Title: Vat1 (Synaptic vesicle membrane protein VAT-1 homolog) in Rattus norvegicus

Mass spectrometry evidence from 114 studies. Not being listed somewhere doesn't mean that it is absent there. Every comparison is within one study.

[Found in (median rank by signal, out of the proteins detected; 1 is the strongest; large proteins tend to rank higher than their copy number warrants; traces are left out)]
NR8383 macrophages: #10 of 1300 (1 study)
NR8383 cells: #20 of 3700 (2 studies, 16 to 24)
neurointermediate lobe of pituitary: #29 of 7400 (2 studies, 22 to 36)
cultured neuronal cells: #27 of 6300 (1 study)
cerebellar white matter: #85 of 4900 (1 study)
bone marrow mesenchymal stromal cells: #110 of 7300 (1 study)
trigeminal ganglion: #94 of 4800 (1 study)
lung: #110 of 5100 (3 studies, 42 to 140)
PC12 cells: #110 of 3600 (3 studies, 50 to 180)
Sertoli cells: #150 of 4400 (1 study)
submandibular gland: #180 of 4700 (1 study)
spleen: #140 of 2600 (1 study)
spinal cord: #260 of 5500 (4 studies, 150 to 790)
cardiomyocyte-neuron co-culture: #180 of 2500 (1 study)
urine: #170 of 1900 (1 study)
cardiac fibroblasts: #210 of 2800 (1 study)
prostate: #270 of 3900 (1 study)
INS-1E cells: #390 of 6300 (2 studies, 320 to 450)
cochlea: #230 of 2000 (1 study)
INS-1 cells: #370 of 5000 (1 study)
cerebellum molecular layer: #380 of 5100 (1 study)
biotube graft: #240 of 1600 (1 study)
astrocytes: #280 of 2200 (2 studies, 79 to 490)
medial amygdala: #410 of 4500 (1 study)
INS-1 832/13 cells: #360 of 3200 (1 study)
liver microtissues: #190 of 880 (1 study)
kidney: #440 of 4000 (6 studies, 240 to 1300)
atrial cardiomyocytes: #490 of 4400 (1 study)
thymus: #480 of 3800 (1 study)
spermatocytes: #540 of 4300 (1 study)
spermatids: #560 of 4200 (1 study)
oligodendrocyte precursor cells: #520 of 3400 (1 study)
testis: #490 of 3000 (4 studies, 320 to 550)
liver: #520 of 3000 (14 studies, middle half 470 to 580)
colon: #400 of 1800 (1 study)
cardiomyocytes: #570 of 3500 (4 studies, 250 to 630)
kidney tubules: #750 of 5900 (1 study)
left atrium: #780 of 5600 (1 study)
cortical neurons: #600 of 3300 (2 studies, 460 to 740)
right atrium: #790 of 5700 (1 study)
skin: #300 of 780 (1 study)
periodontal ligament: #260 of 600 (1 study)
skeletal muscle: #560 of 2600 (2 studies, 500 to 620)
glomerulus: #880 of 6200 (1 study)
spinal dorsal horn: #500 of 1700 (1 study)
ovary: #610 of 2400 (1 study)
brain: #720 of 3200 (9 studies, middle half 470 to 780)
nucleus accumbens: #980 of 5900 (2 studies, 410 to 1500)
frontal cortex: #1000 of 5800 (2 studies, 610 to 1400)
heart ventricle: #630 of 2100 (1 study)
primitive heart tube: #1200 of 7100 (1 study)
ependymal cells: #500 of 1100 (1 study)
hippocampus: #980 of 4200 (10 studies, middle half 900 to 1300)
C6 cells: #560 of 1300 (1 study)
heart: #980 of 4000 (11 studies, middle half 920 to 1100)
lateral septum: #990 of 3800 (1 study)
left ventricle: #1200 of 5400 (1 study)
primary hepatocytes: #790 of 2200 (1 study)
right ventricle: #1300 of 5300 (1 study)
cerebral cortex: #1100 of 3900 (1 study)
neocortex: #1000 of 3300 (1 study)
heart left ventricle: #1100 of 3300 (4 studies, 850 to 1400)
muscle: #780 of 1400 (1 study)
heart primordium: #1900 of 7200 (1 study)
bronchoalveolar lavage fluid: #740 of 1100 (1 study)
medial prefrontal cortex: #2300 of 4500 (1 study)

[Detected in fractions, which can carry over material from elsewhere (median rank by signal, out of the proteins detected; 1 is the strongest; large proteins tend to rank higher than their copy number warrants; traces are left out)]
cultured neuronal cells, culture medium: #55 of 2900 (1 study)
PC12 cells, culture medium: #70 of 1600 (2 studies, 65 to 75)
brain, synaptic vesicles: #84 of 2300 (2 studies, 43 to 120)
precision-cut lung slices, culture medium: #27 of 220 (1 study)
INS-1E cells, membranes: #230 of 9300 (1 study)
NR8383 cells, culture medium: #62 of 450 (1 study)
NR8383 macrophages, culture medium: #75 of 540 (1 study)
cardiomyocytes, membranes and myofilaments: #150 of 1500 (1 study)
cultured neurons, membranes: #230 of 2300 (1 study)
liver, microsomes: #460 of 5400 (1 study)
frontal cortex, synaptosomes: #560 of 6700 (1 study)
striatum, membranes: #390 of 2400 (1 study)
prefrontal cortex, non-synaptic mitochondria: #280 of 960 (1 study)
right ventricle, mitochondria: #480 of 2500 (1 study)
L6 myoblasts, membranes: #760 of 6200 (1 study)
hippocampus, synaptoneurosomes: #650 of 3800 (1 study)
prefrontal cortex, synaptosomes: #460 of 1800 (1 study)
INS-1E cells, cytoplasm: #1300 of 6800 (1 study)
INS-1E cells, nucleus: #1600 of 9300 (1 study)

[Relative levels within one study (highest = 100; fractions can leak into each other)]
lung 100, spleen 45, liver 44, kidney 40, down to skeletal muscle 9
lung 100, kidney 63, testis 30, skeletal muscle 30
fractions of INS-1E cells: membranes 100, whole 47, cytoplasm 15, nucleus 14

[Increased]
MCAO with 7 days reperfusion vs sham [right cerebral cortex of adult rats]: 1.8x (n=4)
myocardial infarction vs sham operation, 15 days after operation [heart tissue of rats]: quantified only in MI day 15 (n=3)
Tbx18 transduction vs GFP transduction [neonatal rat ventricular myocytes in culture]: 1.7x (n=5)

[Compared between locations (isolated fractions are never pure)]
synaptic vesicle fraction vs synaptosome fraction [Rattus norvegicus brain]: 12x higher (n=3)
C6 glioma cells vs astrocytes [Rattus norvegicus]: 14x lower (n=11)
cardiac fibroblasts vs cardiomyocytes [Rattus norvegicus]: 3.2x higher (n=3)
cytoplasm vs total lysate [Rattus norvegicus INS-1E cells]: 3.9x lower (n=3)
membrane fraction vs total lysate [Rattus norvegicus INS-1E cells]: 1.7x higher (n=3)
nucleus vs total lysate [Rattus norvegicus INS-1E cells]: 3.6x lower (n=3)
kidney vs lung [Rattus norvegicus]: 2.2x lower (n=8, technical repeats)
left atrium vs left ventricle [heart tissue of rats]: 1.8x higher (n=3)
liver vs brain [Rattus norvegicus]: 2x higher (n=8, technical repeats)
skeletal muscle vs liver, both fresh frozen [Rattus norvegicus]: 3.2x lower (n=4)
right atrium vs right ventricle [heart tissue of rats]: 1.8x higher (n=3)
leg muscle vs kidney [Rattus norvegicus]: 1.9x lower (n=4)
testis vs kidney [Rattus norvegicus]: 2x lower (n=4)